# CD200 (CD200 molecule), Equus caballus

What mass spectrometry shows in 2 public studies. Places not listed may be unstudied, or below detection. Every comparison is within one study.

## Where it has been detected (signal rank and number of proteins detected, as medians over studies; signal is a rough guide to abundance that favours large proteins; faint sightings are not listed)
- right atrium — no. 1100 of 4800 (1 study)
- right ventricle — no. 1400 of 4600 (1 study)
- superficial digital flexor tendon — no. 1700 of 4600 (1 study)
- deep digital flexor tendon — no. 2200 of 3900 (1 study)
- common digital extensor tendon — no. 2600 of 3800 (1 study)

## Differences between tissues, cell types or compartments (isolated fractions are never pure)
- Equus caballus | superficial digital flexor tendon vs common digital extensor tendon | 1.7-fold higher (n=19)